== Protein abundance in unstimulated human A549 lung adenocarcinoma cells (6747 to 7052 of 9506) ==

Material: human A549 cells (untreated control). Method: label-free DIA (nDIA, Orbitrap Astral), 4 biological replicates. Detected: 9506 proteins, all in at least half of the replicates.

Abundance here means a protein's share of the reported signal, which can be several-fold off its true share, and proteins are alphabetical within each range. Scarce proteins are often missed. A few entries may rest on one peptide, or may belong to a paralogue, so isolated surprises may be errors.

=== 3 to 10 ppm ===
- ABHD5
- ACSM3
- ACVR1
- ADCK5
- ADNP2
- ADPRH
- AEBP2
- AHR
- ALKBH7
- ALS2
- AMMECR1
- ANAPC15
- ANAPC16
- ANKEF1
- ANKRD13D
- ANKRD16
- ANKRD26
- ANKRD54
- ANKS3
- AP5Z1
- APH1A
- ARHGEF16
- ARHGEF39
- ARL6IP6
- ARNT
- ATP5IF1
- ATP9B
- ATXN1L
- B4GALT3
- BAIAP2L2
- BARD1
- BAZ2B
- BNIP2
- BRMS1
- BTD
- BTN2A1
- BTN2A2
- BUB1
- C7orf25
- C9orf72
- CACTIN
- CAPN15
- CASP10
- CCDC120
- CCDC71L
- CCDC80
- CCDC85C
- CCDC88C
- CCDC9B
- CDCA3
- CENPE
- CEP170B
- CERS5
- CHEK2
- CLASRP
- CLGN
- CNKSR2
- CNNM2
- CNTLN
- COL5A2
- COQ4
- CPM
- CSNK1G1
- CTNNAL1
- CTSH
- CUEDC1
- CUX2
- CWF19L2
- CYP1A1
- DAB2IP
- DEDD
- DEGS1
- DENND4A
- DENND4B
- DMTN
- DNASE1L1
- DOLPP1
- DSTYK
- DTNA
- DUSP22
- DYRK1A
- ECHDC3
- EFNA1
- ELOVL5
- EMC9
- EME1
- ERC2
- ERICH1
- ESCO2
- EXOG
- EXTL3
- FAAP100
- FAM111B
- FANCB
- FBLN1
- FBXO45
- FBXW11
- FBXW9
- FGD6
- FLRT3
- FOXA1
- FRMD6
- GABPB1
- GALNT12
- GATA6
- GCNT3
- GID4
- GMIP
- GPATCH2
- GPR39
- GPRASP2
- GPRIN1
- GRAMD1C
- GSE1
- GTPBP2
- GTPBP6
- GZF1
- HACD1
- HASPIN
- HDAC7
- HID1
- ICE1
- IFFO1
- IFRD1
- IFT140
- IFT172
- IFT57
- IL6ST
- IP6K1
- IQCJ-SCHIP1
- KANSL1
- KAT6A
- KBTBD4
- KCNAB1
- KCTD18
- KDM4B
- KIF7
- KLC3
- KLF5
- KLHDC2
- KRT10
- KXD1
- L3MBTL3
- LDB1
- LIN28B
- LMF1
- LPIN3
- LRIF1
- LRP10
- LZTR1
- MAN1A2
- MAN2A2
- MANBA
- MAP2K7
- MAPT
- MCL1
- MCUB
- MCUR1
- MED11
- MKRN1
- MRPL42
- MSL1
- MYBL2
- NAA80
- NACC2
- NADK
- NCOA2
- NDEL1
- NDST2
- NECTIN3
- NEK3
- NFAT5
- NFXL1
- NHSL1
- NLRP7
- NOMO1
- NOTCH1
- NOVA1
- NPTXR
- NR2F6
- NSUN3
- OAS1
- OTUD5
- PAN2
- PANK2
- PBLD
- PDE3A
- PDE3B
- PHF20L1
- PHLDA2
- PIBF1
- PIK3CA
- PIMREG
- PLEKHA7
- PLPP1
- PLPP6
- PLSCR4
- POLD4
- PPIP5K1
- PRR3
- PSD3
- PTPN13
- PURG
- R3HDM1
- RAB40C
- RASSF7
- RBM23
- RCE1
- RHBDD1
- RIOK3
- RIT1
- RMI1
- ROGDI
- RPAP2
- RRAGC
- RUSC1
- SARG
- SAV1
- SBF2
- SDR39U1
- SEC14L1
- SELENOH
- SENP8
- SEPTIN5
- SETMAR
- SGMS1
- SHC3
- SHROOM3
- SIK3
- SKA2
- SLC12A6
- SLC25A36
- SLC25A52
- SLC26A6
- SLC2A3
- SLC35D1
- SLC35D2
- SLC39A3
- SLC4A4
- SLC9A6
- SLCO3A1
- SMG7
- SOX9
- SPATA33
- SPPL2B
- SSH1
- STN1
- SUOX
- SUV39H1
- SYNGR3
- SYTL2
- TAF3
- TATDN2
- TBC1D7
- TBCEL
- TDG
- TECPR2
- TFPI
- TGFB1
- THBS1
- TLCD1
- TLR9
- TMEM115
- TMEM161A
- TMEM18
- TMEM184A
- TMEM186
- TMEM243
- TMEM9
- TOPBP1
- TOR2A
- TRIM13
- TSC1
- TSR2
- TTC22
- TTF1
- TTL
- TUBGCP6
- TXNL4B
- TXNRD3
- TYK2
- UBE2E3
- UBE2J2
- UBE3B
- UBTD2
- UPK1B
- USP20
- USP33
- VPS13B
- VPS37B
- WASH6P
- WDR19
- WDR72
- WDTC1
- WRAP73
- WWC1
- XPA
- XRCC3
- ZBTB1
- ZBTB33
- ZDHHC17
- ZHX2
- ZMIZ1
- ZMYND11
- ZNF8
- ZSWIM8